## bpa (Bacterial proteasome activator), Mycobacterium tuberculosis

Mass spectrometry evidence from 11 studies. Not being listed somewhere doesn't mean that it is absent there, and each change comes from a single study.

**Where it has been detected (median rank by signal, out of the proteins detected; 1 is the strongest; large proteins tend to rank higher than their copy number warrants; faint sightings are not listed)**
cultured cells | rank 660 of 2000 (11 studies, middle half 370 to 980)

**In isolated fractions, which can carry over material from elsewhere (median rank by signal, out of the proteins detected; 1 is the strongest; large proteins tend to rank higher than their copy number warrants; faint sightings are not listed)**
cultured cells, culture medium | rank 200 of 780 (1 study)

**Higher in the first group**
acid stress pH 4.5 vs pH 6.5, in cell lysate of Mycobacterium tuberculosis clinical isolate S169 cultures: 2.7-fold (n=3)